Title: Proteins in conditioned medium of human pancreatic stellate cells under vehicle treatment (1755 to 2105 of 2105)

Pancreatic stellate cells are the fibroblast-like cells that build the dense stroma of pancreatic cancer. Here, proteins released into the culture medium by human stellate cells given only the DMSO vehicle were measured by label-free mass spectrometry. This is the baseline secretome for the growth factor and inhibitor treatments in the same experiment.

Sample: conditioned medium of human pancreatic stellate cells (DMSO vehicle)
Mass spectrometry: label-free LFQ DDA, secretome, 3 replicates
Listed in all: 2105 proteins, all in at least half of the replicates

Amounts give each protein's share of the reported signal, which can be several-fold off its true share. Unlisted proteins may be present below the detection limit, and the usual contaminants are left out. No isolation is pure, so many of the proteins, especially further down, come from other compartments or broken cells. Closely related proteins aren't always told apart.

Oxaloacetate tautomerase FAHD1, mitochondrial (FAHD1): 9.3 ppm; U8 snoRNA-decapping enzyme (NUDT16): 9.2 ppm; Alpha-1,6-mannosylglycoprotein 6-beta-N-acetylglucosaminyltransferase A (MGAT5): 9.2 ppm; DAZ-associated protein 1 (DAZAP1): 9.2 ppm, detected in 2 of 3; NADH dehydrogenase [ubiquinone] iron-sulfur protein 5 (NDUFS5): 9.2 ppm; Lysosome membrane protein 2 (SCARB2): 9.1 ppm; BRCA2 and CDKN1A-interacting protein (BCCIP): 9.1 ppm, detected in 2 of 3; Phosphopantothenate--cysteine ligase (PPCS): 9.1 ppm, detected in 2 of 3; Methanethiol oxidase (SELENBP1): 9 ppm; Peptidyl-prolyl cis-trans isomerase NIMA-interacting 4 (PIN4): 9 ppm, detected in 2 of 3; 60S ribosomal export protein NMD3 (NMD3): 9 ppm; CYFIP-related Rac1 interactor B (CYRIB): 9 ppm; SAP domain-containing ribonucleoprotein (SARNP): 8.9 ppm; Transforming acidic coiled-coil-containing protein 1 (TACC1): 8.9 ppm; TATA element modulatory factor (TMF1): 8.9 ppm; Copper chaperone for superoxide dismutase (CCS): 8.9 ppm; Multifunctional methyltransferase subunit TRM112-like protein (TRMT112): 8.9 ppm, detected in 2 of 3; Oxidation resistance protein 1 (OXR1): 8.9 ppm; Band 4.1-like protein 3 (EPB41L3): 8.8 ppm.
Protein O-glucosyltransferase 1 (POGLUT1): 8.8 ppm; Far upstream element-binding protein 3 (FUBP3): 8.8 ppm; Peptidyl-prolyl cis-trans isomerase-like 3 (PPIL3): 8.8 ppm; Mitogen-activated protein kinase 14 (MAPK14): 8.8 ppm; Glutathione peroxidase 1 (GPX1): 8.8 ppm; Translation initiation factor eIF2B subunit beta (EIF2B2): 8.8 ppm, detected in 2 of 3; Adenylate kinase isoenzyme 6 (AK6): 8.8 ppm; AP-1 complex subunit sigma-1A (AP1S1): 8.7 ppm; Ribosome quality control complex subunit NEMF (NEMF): 8.7 ppm; Sphingomyelin phosphodiesterase (SMPD1): 8.7 ppm, detected in 2 of 3; Echinoderm microtubule-associated protein-like 2 (EML2): 8.6 ppm; Synaptosomal-associated protein 29 (SNAP29): 8.6 ppm; 1-phosphatidylinositol 4,5-bisphosphate phosphodiesterase beta-3 (PLCB3): 8.6 ppm; Alpha-aminoadipic semialdehyde dehydrogenase (ALDH7A1): 8.5 ppm; Acid ceramidase (ASAH1): 8.4 ppm, detected in 2 of 3; Transforming growth factor beta receptor type 3 (TGFBR3): 8.4 ppm; Selenoprotein F (SELENOF): 8.4 ppm; Deoxyribonuclease TATDN1 (TATDN1): 8.3 ppm; Endoplasmic reticulum protein SC65 (P3H4): 8.3 ppm.
C-terminal-binding protein 1 (CTBP1): 8.3 ppm; Serine/arginine repetitive matrix protein 2 (SRRM2): 8.3 ppm; m7GpppX diphosphatase (DCPS): 8.3 ppm; Microtubule-associated protein 1S (MAP1S): 8.3 ppm, detected in 2 of 3; Coatomer subunit gamma-2 (COPG2): 8.3 ppm; Netrin-4 (NTN4): 8.2 ppm; Glycogen synthase kinase-3 beta (GSK3B): 8.2 ppm, detected in 2 of 3; Disks large-associated protein 4 (DLGAP4): 8.2 ppm; RNA-binding protein FXR1 (FXR1): 8.2 ppm, detected in 2 of 3; COMM domain-containing protein 3 (COMMD3): 8.1 ppm; Carboxypeptidase M (CPM): 8.1 ppm; Cell division cycle and apoptosis regulator protein 1 (CCAR1): 8.1 ppm, detected in 2 of 3; Ubiquitin-conjugating enzyme E2 G2 (UBE2G2): 8.1 ppm; MOB-like protein phocein (MOB4): 8.1 ppm, detected in 2 of 3; Trophoblast glycoprotein (TPBG): 8.1 ppm; Torsin-1A-interacting protein 1 (TOR1AIP1): 8.1 ppm; Ras-related protein Rab-21 (RAB21): 8.1 ppm, detected in 2 of 3; Histone deacetylase 2 (HDAC2): 8.1 ppm, detected in 2 of 3; Ankyrin repeat domain-containing protein 13A (ANKRD13A): 8.1 ppm.
Glycine cleavage system H protein, mitochondrial (GCSH): 8.1 ppm, detected in 2 of 3; IST1 homolog (IST1): 8 ppm, detected in 2 of 3; STE20/SPS1-related proline-alanine-rich protein kinase (STK39): 8 ppm; Alpha-ketoglutarate-dependent dioxygenase FTO (FTO): 8 ppm; Vinexin (SORBS3): 8 ppm, detected in 2 of 3; Serine hydroxymethyltransferase, mitochondrial (SHMT2): 8 ppm; Discoidin domain-containing receptor 2 (DDR2): 7.9 ppm; Ubiquitin-conjugating enzyme E2 R2 (UBE2R2): 7.9 ppm, detected in 2 of 3; Methionine aminopeptidase 1 (METAP1): 7.9 ppm; Galactose mutarotase (GALM): 7.9 ppm; 28S rRNA (cytosine(4447)-C(5))-methyltransferase (NOP2): 7.9 ppm; ADP-ribose pyrophosphatase, mitochondrial (NUDT9): 7.9 ppm; Serine/threonine-protein phosphatase 4 catalytic subunit (PPP4C): 7.9 ppm; Nucleolar protein 56 (NOP56): 7.8 ppm; Alanyl-tRNA editing protein Aarsd1 (AARSD1): 7.8 ppm; RalBP1-associated Eps domain-containing protein 1 (REPS1): 7.8 ppm; E3 ubiquitin-protein ligase KCMF1 (KCMF1): 7.8 ppm; U2 small nuclear ribonucleoprotein A' (SNRPA1): 7.8 ppm; ADP-ribosylation factor-like protein 8B (ARL8B/ARL8A): 7.7 ppm.
Eukaryotic translation initiation factor 4 gamma 3 (EIF4G3): 7.7 ppm, detected in 2 of 3; Serrate RNA effector molecule homolog (SRRT): 7.6 ppm; Transportin-2 (TNPO2): 7.5 ppm; V-type proton ATPase subunit E 1 (ATP6V1E1): 7.5 ppm, detected in 2 of 3; Ubiquitin-conjugating enzyme E2 J1 (UBE2J1): 7.5 ppm; Ragulator complex protein LAMTOR2 (LAMTOR2): 7.5 ppm, detected in 2 of 3; Protocadherin-7 (PCDH7): 7.5 ppm; Beta-1,4-galactosyltransferase 4 (B4GALT4): 7.4 ppm, detected in 2 of 3; Tight junction protein 2 (TJP2): 7.4 ppm; TBC1 domain family member 4 (TBC1D4): 7.4 ppm; DCN1-like protein 1 (DCUN1D1): 7.3 ppm, detected in 2 of 3; GTP:AMP phosphotransferase AK3, mitochondrial (AK3): 7.3 ppm, detected in 2 of 3; U6 snRNA-associated Sm-like protein LSm1 (LSM1): 7.3 ppm, detected in 2 of 3; Dipeptidyl peptidase 2 (DPP7): 7.2 ppm; Rab GTPase-binding effector protein 1 (RABEP1): 7.2 ppm; N-alpha-acetyltransferase 20 (NAA20): 7.1 ppm; Developmentally-regulated GTP-binding protein 2 (DRG2): 7.1 ppm; Guanidinoacetate N-methyltransferase (GAMT): 7.1 ppm, detected in 2 of 3; Translation initiation factor eIF2B subunit epsilon (EIF2B5): 7.1 ppm.
BRO1 domain-containing protein BROX (BROX): 7 ppm; Zinc finger RNA-binding protein (ZFR): 7 ppm; Cysteine protease ATG4B (ATG4B): 7 ppm; Alpha-N-acetylglucosaminidase (NAGLU): 7 ppm; Glutathione S-transferase kappa 1 (GSTK1): 7 ppm, detected in 2 of 3; Protein NDRG3 (NDRG3): 7 ppm; Aminoacylase-1 (ACY1): 6.9 ppm, detected in 2 of 3; Importin-11 (IPO11): 6.9 ppm; AH receptor-interacting protein (AIP): 6.9 ppm, detected in 2 of 3; Chromobox protein homolog 5 (CBX5): 6.9 ppm, detected in 2 of 3; Spermatogenesis-associated serine-rich protein 2 (SPATS2): 6.8 ppm; Surfeit locus protein 4 (SURF4): 6.8 ppm; Ubiquitin carboxyl-terminal hydrolase isozyme L5 (UCHL5): 6.8 ppm; RRP12-like protein (RRP12): 6.7 ppm; Spartin (SPART): 6.7 ppm; VPS35 endosomal protein-sorting factor-like (VPS35L): 6.7 ppm; Focal adhesion kinase 1 (PTK2): 6.6 ppm; PHD finger-like domain-containing protein 5A (PHF5A): 6.6 ppm; Rab proteins geranylgeranyltransferase component A 1 (CHM): 6.6 ppm.
Amidophosphoribosyltransferase (PPAT): 6.5 ppm; Ubiquilin-2 (UBQLN2): 6.5 ppm; FACT complex subunit SSRP1 (SSRP1): 6.5 ppm; Spliceosome associated factor 3, U4/U6 recycling protein (SART3): 6.5 ppm; E3 ubiquitin-protein ligase NEDD4 (NEDD4): 6.4 ppm; Inosine-5'-monophosphate dehydrogenase 1 (IMPDH1): 6.4 ppm; Sorting nexin-17 (SNX17): 6.4 ppm; Probable ATP-dependent RNA helicase DDX27 (DDX27): 6.4 ppm, detected in 2 of 3; Exocyst complex component 2 (EXOC2): 6.4 ppm; Protein MON2 homolog (MON2): 6.4 ppm, detected in 2 of 3; Electron transfer flavoprotein subunit beta (ETFB): 6.3 ppm; Testin (TES): 6.3 ppm, detected in 2 of 3; Trafficking protein particle complex subunit 3 (TRAPPC3): 6.3 ppm; Serine/threonine-protein kinase WNK1 (WNK1): 6.3 ppm, detected in 2 of 3; Serine/threonine-protein kinase TAO3 (TAOK3): 6.3 ppm; N-acetylgalactosamine-6-sulfatase (GALNS): 6.2 ppm, detected in 2 of 3; Zinc finger Ran-binding domain-containing protein 2 (ZRANB2): 6.2 ppm; Transportin-3 (TNPO3): 6.2 ppm; Na(+)/H(+) exchange regulatory cofactor NHE-RF2 (NHERF2): 6.2 ppm.
Translation initiation factor eIF2B subunit gamma (EIF2B3): 6.2 ppm, detected in 2 of 3; Rho guanine nucleotide exchange factor 1 (ARHGEF1): 6.1 ppm; Selenide, water dikinase 1 (SEPHS1): 6.1 ppm, detected in 2 of 3; SEC14-like protein 2 (SEC14L2): 6.1 ppm, detected in 2 of 3; Rab-like protein 6 (RABL6): 6 ppm; Ras-related protein Rab-18 (RAB18): 6 ppm; SNARE-associated protein Snapin (SNAPIN): 5.9 ppm; Cold-inducible RNA-binding protein (CIRBP): 5.9 ppm, detected in 2 of 3; Heat shock 70 kDa protein 14 (HSPA14): 5.9 ppm; Integrin alpha-V (ITGAV): 5.9 ppm; Ubiquitin carboxyl-terminal hydrolase 47 (USP47): 5.9 ppm; Actin-like protein 6A (ACTL6A): 5.8 ppm, detected in 2 of 3; U3 small nucleolar RNA-interacting protein 2 (RRP9): 5.8 ppm, detected in 2 of 3; Partner of Y14 and mago (PYM1): 5.8 ppm, detected in 2 of 3; DDRGK domain-containing protein 1 (DDRGK1): 5.8 ppm, detected in 2 of 3; Ubiquitin-like modifier-activating enzyme ATG7 (ATG7): 5.8 ppm; WASH complex subunit 3 (WASHC3): 5.7 ppm; DCC-interacting protein 13-beta (APPL2): 5.7 ppm; Methylthioribulose-1-phosphate dehydratase (APIP): 5.7 ppm.
Striatin (STRN): 5.7 ppm, detected in 2 of 3; Soluble calcium-activated nucleotidase 1 (CANT1): 5.7 ppm; Leucine zipper transcription factor-like protein 1 (LZTFL1): 5.6 ppm; Phosphatidylinositol 5-phosphate 4-kinase type-2 alpha (PIP4K2A): 5.6 ppm, detected in 2 of 3; Rab GTPase-binding effector protein 2 (RABEP2): 5.6 ppm, detected in 2 of 3; Stomatin (STOM): 5.5 ppm; Nuclear pore complex protein Nup93 (NUP93): 5.5 ppm; Cyclin-dependent kinase 6 (CDK6): 5.4 ppm; Signal transducer and activator of transcription 6 (STAT6): 5.4 ppm; COP9 signalosome complex subunit 7b (COPS7B): 5.4 ppm, detected in 2 of 3; NADPH--cytochrome P450 reductase (POR): 5.4 ppm; Actin-related protein 10 (ACTR10): 5.4 ppm, detected in 2 of 3; Conserved oligomeric Golgi complex subunit 7 (COG7): 5.3 ppm; Nuclear cap-binding protein subunit 1 (NCBP1): 5.3 ppm; Latent-transforming growth factor beta-binding protein 3 (LTBP3): 5.2 ppm; Esterase OVCA2 (OVCA2): 5.2 ppm, detected in 2 of 3; Nectin-2 (NECTIN2): 5.2 ppm; Long-chain-fatty-acid--CoA ligase 4 (ACSL4): 5.2 ppm, detected in 2 of 3; Protein VAC14 homolog (VAC14): 5.2 ppm, detected in 2 of 3.
TGF-beta receptor type-2 (TGFBR2): 5.2 ppm, detected in 2 of 3; Xylosyltransferase 2 (XYLT2): 5.2 ppm; GMP synthase [glutamine-hydrolyzing] (GMPS): 5.2 ppm, detected in 2 of 3; Annexin A7 (ANXA7): 5.1 ppm; Translation initiation factor eIF2B subunit delta (EIF2B4): 5.1 ppm; Serine/threonine-protein phosphatase 2B catalytic subunit beta isoform (PPP3CB): 5.1 ppm; Sepiapterin reductase (SPR): 5.1 ppm, detected in 2 of 3; Glutamine amidotransferase-like class 1 domain-containing protein 3, mitochondrial (GATD3): 5.1 ppm, detected in 2 of 3; FYVE, RhoGEF and PH domain-containing protein 4 (FGD4): 5 ppm, detected in 2 of 3; Glycolipid transfer protein (GLTP): 5 ppm, detected in 2 of 3; Large ribosomal subunit protein eL38 (RPL38): 5 ppm; Transmembrane emp24 domain-containing protein 7 (TMED7): 5 ppm; RWD domain-containing protein 4 (RWDD4): 5 ppm; Dehydrogenase/reductase SDR family member 6 (BDH2): 4.9 ppm, detected in 2 of 3; L-aminoadipate-semialdehyde dehydrogenase-phosphopantetheinyl transferase (AASDHPPT): 4.9 ppm; PRKC apoptosis WT1 regulator protein (PAWR): 4.9 ppm, detected in 2 of 3; CCR4-NOT transcription complex subunit 1 (CNOT1): 4.9 ppm; Protein pelota homolog (PELO): 4.8 ppm, detected in 2 of 3; Complement factor D (CFD): 4.8 ppm, detected in 2 of 3.
COMM domain-containing protein 4 (COMMD4): 4.8 ppm; Endoplasmic reticulum junction formation protein lunapark (LNPK): 4.8 ppm; Fibroblast growth factor receptor-like 1 (FGFRL1): 4.8 ppm, detected in 2 of 3; Charged multivesicular body protein 3 (CHMP3): 4.8 ppm; Protein C10 (C12orf57): 4.8 ppm; Platelet-derived growth factor C (PDGFC): 4.8 ppm; Mitogen-activated protein kinase kinase kinase kinase 4 (MAP4K4): 4.8 ppm, detected in 2 of 3; Luc7-like protein 3 (LUC7L3): 4.8 ppm, detected in 2 of 3; Protein farnesyltransferase subunit beta (FNTB): 4.7 ppm, detected in 2 of 3; Ester hydrolase C11orf54 (C11orf54): 4.7 ppm; BRISC and BRCA1-A complex member 2 (BABAM2): 4.7 ppm, detected in 2 of 3; Putative WAS protein family homolog 3 (WASH3P/WASH2P/WASHC1): 4.7 ppm; RNA-binding motif, single-stranded-interacting protein 1 (RBMS1/RBMS3): 4.6 ppm, detected in 2 of 3; TOM1-like protein 2 (TOM1L2): 4.6 ppm, detected in 2 of 3; Tubulin-specific chaperone C (TBCC): 4.6 ppm, detected in 2 of 3; Elongator complex protein 1 (ELP1): 4.6 ppm; Echinoderm microtubule-associated protein-like 3 (EML3): 4.5 ppm, detected in 2 of 3; Migration and invasion enhancer 1 (MIEN1): 4.5 ppm, detected in 2 of 3; Vacuolar protein sorting-associated protein 45 (VPS45): 4.5 ppm, detected in 2 of 3.
BMP-binding endothelial regulator protein (BMPER): 4.4 ppm, detected in 2 of 3; Cullin-4A (CUL4A): 4.4 ppm; BOS complex subunit NOMO1 (NOMO1/NOMO3/NOMO2): 4.4 ppm; Protein dpy-30 homolog (DPY30): 4.4 ppm, detected in 2 of 3; Hepatoma-derived growth factor-related protein 3 (HDGFL3): 4.4 ppm; CD276 antigen (CD276): 4.4 ppm; ADP-ribosylation factor-binding protein GGA1 (GGA1): 4.4 ppm; (E3-independent) E2 ubiquitin-conjugating enzyme (UBE2O): 4.3 ppm, detected in 2 of 3; TGF-beta-activated kinase 1 and MAP3K7-binding protein 1 (TAB1): 4.3 ppm; Leupaxin (LPXN): 4.3 ppm, detected in 2 of 3; Protein phosphatase 1 regulatory subunit 12C (PPP1R12C): 4.3 ppm, detected in 2 of 3; mRNA export factor RAE1 (RAE1): 4.3 ppm, detected in 2 of 3; Ataxin-2-like protein (ATXN2L): 4.2 ppm, detected in 2 of 3; Clathrin interactor 1 (CLINT1): 4.2 ppm, detected in 2 of 3; Intraflagellar transport protein 27 homolog (IFT27): 4.2 ppm, detected in 2 of 3; Interferon-inducible double-stranded RNA-dependent protein kinase activator A (PRKRA): 4.2 ppm; Pyridoxal phosphate homeostasis protein (PLPBP): 4.2 ppm, detected in 2 of 3; Rho guanine nucleotide exchange factor 7 (ARHGEF7): 4.2 ppm, detected in 2 of 3; H/ACA ribonucleoprotein complex subunit DKC1 (DKC1): 4.2 ppm, detected in 2 of 3.
Glutathione S-transferase LANCL1 (LANCL1): 4.1 ppm, detected in 2 of 3; DNA dC->dU-editing enzyme APOBEC-3C (APOBEC3C): 4.1 ppm; Tumor susceptibility gene 101 protein (TSG101): 4 ppm; Nucleolar protein 58 (NOP58): 4 ppm; BAG family molecular chaperone regulator 5 (BAG5): 4 ppm; Queuosine 5'-phosphate N-glycosylase/hydrolase (QNG1): 4 ppm, detected in 2 of 3; Tetratricopeptide repeat protein 38 (TTC38): 4 ppm, detected in 2 of 3; Protein XRP2 (RP2): 3.9 ppm, detected in 2 of 3; Exocyst complex component 4 (EXOC4): 3.9 ppm, detected in 2 of 3; Pleiotropic regulator 1 (PLRG1): 3.8 ppm; AP-3 complex subunit sigma-1 (AP3S1): 3.8 ppm, detected in 2 of 3; Phosphatidylinositol 5-phosphate 4-kinase type-2 beta (PIP4K2B): 3.8 ppm, detected in 2 of 3; GRB10-interacting GYF protein 2 (GIGYF2): 3.8 ppm, detected in 2 of 3; Adhesion G protein-coupled receptor L2 (ADGRL2): 3.8 ppm, detected in 2 of 3; Protein PRRC2C (PRRC2C): 3.7 ppm, detected in 2 of 3; RAB11-binding protein RELCH (RELCH): 3.7 ppm; YTH domain-containing family protein 2 (YTHDF2): 3.6 ppm, detected in 2 of 3; Cathepsin F (CTSF): 3.6 ppm, detected in 2 of 3; Calcium/calmodulin-dependent protein kinase type II subunit gamma (CAMK2G): 3.6 ppm, detected in 2 of 3.
Retinoid-inducible serine carboxypeptidase (SCPEP1): 3.6 ppm, detected in 2 of 3; E3 ubiquitin-protein ligase ARIH2 (ARIH2): 3.6 ppm, detected in 2 of 3; Dynamin-binding protein (DNMBP): 3.6 ppm; Prenylcysteine oxidase 1 (PCYOX1): 3.5 ppm, detected in 2 of 3; TBC1 domain family member 13 (TBC1D13): 3.5 ppm, detected in 2 of 3; Membrane-bound transcription factor site-1 protease (MBTPS1): 3.5 ppm; Splicing factor 3A subunit 3 (SF3A3): 3.5 ppm, detected in 2 of 3; Actin-binding LIM protein 3 (ABLIM3): 3.5 ppm; Coiled-coil domain-containing protein 22 (CCDC22): 3.5 ppm, detected in 2 of 3; Exocyst complex component 1 (EXOC1): 3.4 ppm, detected in 2 of 3; Nucleoporin Nup37 (NUP37): 3.4 ppm, detected in 2 of 3; Interferon-induced 35 kDa protein (IFI35): 3.4 ppm, detected in 2 of 3; Ubiquitin conjugation factor E4 A (UBE4A): 3.4 ppm; ADP-ribosylation factor GTPase-activating protein 3 (ARFGAP3): 3.4 ppm; Protein mono-ADP-ribosyltransferase PARP4 (PARP4): 3.4 ppm, detected in 2 of 3; Ectopic P granules protein 5 homolog (EPG5): 3.4 ppm; Cystathionine gamma-lyase (CTH): 3.3 ppm, detected in 2 of 3; FACT complex subunit SPT16 (SUPT16H): 3.3 ppm, detected in 2 of 3; Opioid growth factor receptor (OGFR): 3.3 ppm, detected in 2 of 3.
NADH dehydrogenase [ubiquinone] 1 alpha subcomplex assembly factor 2 (NDUFAF2): 3.3 ppm, detected in 2 of 3; Heme oxygenase 1 (HMOX1): 3.3 ppm; Protein Niban 1 (NIBAN1): 3.3 ppm, detected in 2 of 3; Phosphoribosyl pyrophosphate synthase-associated protein 1 (PRPSAP1): 3.3 ppm, detected in 2 of 3; Zinc finger protein-like 1 (ZFPL1): 3.2 ppm; Porphobilinogen deaminase (HMBS): 3.2 ppm, detected in 2 of 3; Centrin-2 (CETN2): 3.2 ppm, detected in 2 of 3; Dedicator of cytokinesis protein 7 (DOCK7): 3.2 ppm, detected in 2 of 3; TBC1 domain family member 23 (TBC1D23): 3.2 ppm, detected in 2 of 3; LIM and senescent cell antigen-like-containing domain protein 1 (LIMS1): 3.2 ppm, detected in 2 of 3; Plexin domain-containing protein 2 (PLXDC2): 3.1 ppm, detected in 2 of 3; Cleavage stimulation factor subunit 1 (CSTF1): 3.1 ppm, detected in 2 of 3; Leukocyte surface antigen CD47 (CD47): 3.1 ppm, detected in 2 of 3; Constitutive coactivator of peroxisome proliferator-activated receptor gamma (FAM120B): 3.1 ppm; Regulator of G-protein signaling 10 (RGS10): 3 ppm, detected in 2 of 3; Alpha- and gamma-adaptin-binding protein p34 (AAGAB): 3 ppm, detected in 2 of 3; Protein kinase C iota type (PRKCI): 3 ppm, detected in 2 of 3; Ceramide transfer protein (CERT1): 3 ppm, detected in 2 of 3; Brefeldin A-inhibited guanine nucleotide-exchange protein 2 (ARFGEF2): 3 ppm, detected in 2 of 3.
Dr1-associated corepressor (DRAP1): 3 ppm, detected in 2 of 3; eIF-2-alpha kinase GCN2 (EIF2AK4): 3 ppm; Flap endonuclease 1 (FEN1): 2.9 ppm, detected in 2 of 3; 2,4-dienoyl-CoA reductase [(3E)-enoyl-CoA-producing], mitochondrial (DECR1): 2.9 ppm; Lysophospholipase-like protein 1 (LYPLAL1): 2.9 ppm, detected in 2 of 3; Protein LSM12 (LSM12): 2.9 ppm, detected in 2 of 3; Neuronal cell adhesion molecule (NRCAM): 2.9 ppm, detected in 2 of 3; TSC22 domain family protein 4 (TSC22D4): 2.9 ppm, detected in 2 of 3; Receptor-type tyrosine-protein phosphatase F (PTPRF): 2.9 ppm, detected in 2 of 3; Cullin-5 (CUL5): 2.9 ppm, detected in 2 of 3; Molybdopterin synthase sulfur carrier subunit (MOCS2): 2.8 ppm, detected in 2 of 3; Actin-histidine N-methyltransferase (SETD3): 2.8 ppm, detected in 2 of 3; DnaJ homolog subfamily C member 2 (DNAJC2): 2.8 ppm, detected in 2 of 3; Prenylated Rab acceptor protein 1 (RABAC1): 2.7 ppm, detected in 2 of 3; Acylphosphatase-2 (ACYP2): 2.7 ppm, detected in 2 of 3; Ubiquitin-protein ligase E3C (UBE3C): 2.7 ppm, detected in 2 of 3; GrpE protein homolog 1, mitochondrial (GRPEL1): 2.7 ppm, detected in 2 of 3; 3-hydroxyisobutyryl-CoA hydrolase, mitochondrial (HIBCH): 2.7 ppm, detected in 2 of 3; Oxaloacetate tautomerase FAHD2A, mitochondrial (FAHD2A/FAHD2B): 2.7 ppm, detected in 2 of 3.
Splicing factor 3B subunit 6 (SF3B6): 2.6 ppm, detected in 2 of 3; ADP-ribosyl cyclase/cyclic ADP-ribose hydrolase 2 (BST1): 2.6 ppm, detected in 2 of 3; E3 ubiquitin-protein ligase TRIP12 (TRIP12): 2.6 ppm, detected in 2 of 3; Glutaminase kidney isoform, mitochondrial (GLS): 2.6 ppm, detected in 2 of 3; Haloacid dehalogenase-like hydrolase domain-containing protein 2 (HDHD2): 2.6 ppm, detected in 2 of 3; F-actin-uncapping protein LRRC16A (CARMIL1): 2.6 ppm, detected in 2 of 3; Protein kinase C alpha type (PRKCA/PRKCB): 2.5 ppm, detected in 2 of 3; Signal transducer and activator of transcription 2 (STAT2): 2.5 ppm, detected in 2 of 3; Ras GTPase-activating protein 1 (RASA1): 2.5 ppm, detected in 2 of 3; Serpin B9 (SERPINB9): 2.3 ppm, detected in 2 of 3; ATP synthase F(1) complex subunit alpha, mitochondrial (ATP5F1A): 2.3 ppm, detected in 2 of 3; Arf-GAP with coiled-coil, ANK repeat and PH domain-containing protein 2 (ACAP2): 2.3 ppm, detected in 2 of 3; Leucine-rich repeat-containing protein 40 (LRRC40): 2.3 ppm, detected in 2 of 3; E3 ubiquitin-protein ligase RNF25 (RNF25): 2.3 ppm, detected in 2 of 3; SRSF protein kinase 2 (SRPK2): 2.3 ppm, detected in 2 of 3; Cell death regulator Aven (AVEN): 2.2 ppm, detected in 2 of 3; 3-ketoacyl-CoA thiolase, peroxisomal (ACAA1): 2.2 ppm, detected in 2 of 3; DnaJ homolog subfamily C member 13 (DNAJC13): 2.2 ppm, detected in 2 of 3; Elongation factor Tu, mitochondrial (TUFM): 2.2 ppm, detected in 2 of 3.
Elongator complex protein 2 (ELP2): 2.2 ppm, detected in 2 of 3; Regulator of microtubule dynamics protein 1 (RMDN1): 2.2 ppm; FK506-binding protein 15 (FKBP15): 2.2 ppm, detected in 2 of 3; MICAL-like protein 1 (MICALL1): 2.1 ppm, detected in 2 of 3; Activating signal cointegrator 1 complex subunit 3 (ASCC3): 2.1 ppm, detected in 2 of 3; SH2 domain-containing protein 4A (SH2D4A): 2.1 ppm, detected in 2 of 3; Bcl-2-like protein 1 (BCL2L1): 2.1 ppm, detected in 2 of 3; Tubulin-specific chaperone D (TBCD): 2.1 ppm, detected in 2 of 3; Adenylate kinase isoenzyme 5 (AK5): 2.1 ppm, detected in 2 of 3; 5'-nucleotidase domain-containing protein 1 (NT5DC1): 2 ppm, detected in 2 of 3; Stromal membrane-associated protein 2 (SMAP2): 2 ppm, detected in 2 of 3; HEAT repeat-containing protein 5A (HEATR5A): 2 ppm, detected in 2 of 3; Rho GTPase-activating protein 35 (ARHGAP35): 2 ppm, detected in 2 of 3; Vacuolar protein sorting-associated protein 26C (VPS26C): 2 ppm; Syntaxin-6 (STX6): 2 ppm, detected in 2 of 3; ATP-dependent RNA helicase DDX3Y (DDX3Y): 1.8 ppm; Armadillo repeat-containing protein 8 (ARMC8): 1.8 ppm, detected in 2 of 3; Smoothelin (SMTN): 1.7 ppm, detected in 2 of 3; Casein kinase I isoform alpha (CSNK1A1): 1.7 ppm.
Exocyst complex component 7 (EXOC7): 1.7 ppm, detected in 2 of 3; Bifunctional UDP-N-acetylglucosamine 2-epimerase/N-acetylmannosamine kinase (GNE): 1.7 ppm, detected in 2 of 3; Uridine 5'-monophosphate synthase (UMPS): 1.6 ppm, detected in 2 of 3; 5'-AMP-activated protein kinase subunit gamma-1 (PRKAG1): 1.5 ppm, detected in 2 of 3; tRNA (guanine(26)-N(2))-dimethyltransferase (TRMT1): 1.4 ppm, detected in 2 of 3; Probable rRNA-processing protein EBP2 (EBNA1BP2): 1.3 ppm, detected in 2 of 3; CTTNBP2 N-terminal-like protein (CTTNBP2NL): 1.3 ppm, detected in 2 of 3; Protein adenylyltransferase SelO, mitochondrial (SELENOO): 1.1 ppm, detected in 2 of 3; CCR4-NOT transcription complex subunit 9 (CNOT9): 1.1 ppm, detected in 2 of 3.